Metabolites identified in tomato and pepper stems by LC-MS/MS

Stem sections from a nursery-bought tomato (Solanum lycopersicum) and pepper (Capsicum annuum) plant, both nightshades, were cut from the plants, extracted in ethyl acetate, methanol and water, and analysed by reverse-phase liquid chromatography with tandem mass spectrometry. Compounds were named by matching their fragment spectra to reference libraries, which covers only a small fraction of the molecules detected. The two species are combined here.

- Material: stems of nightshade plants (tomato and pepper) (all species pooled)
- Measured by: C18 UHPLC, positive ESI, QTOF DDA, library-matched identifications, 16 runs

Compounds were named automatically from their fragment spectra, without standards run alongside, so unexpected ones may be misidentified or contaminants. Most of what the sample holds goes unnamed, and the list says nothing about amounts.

{"Name": "Feruloylputrescine", "Runs seen in": "9/16"}
{"Name": "Tryptophan", "Runs seen in": "3/16"}
{"Name": "Phenylalanine", "Runs seen in": "2/16"}

Feruloylputrescine, a hydroxycinnamic acid amide typical of the Solanaceae, is identified most consistently; such amides are linked to cell wall reinforcement and defence. The aromatic amino acids tryptophan and phenylalanine also appear, and phenylalanine is the entry point of the phenylpropanoid pathway that supplies the feruloyl group.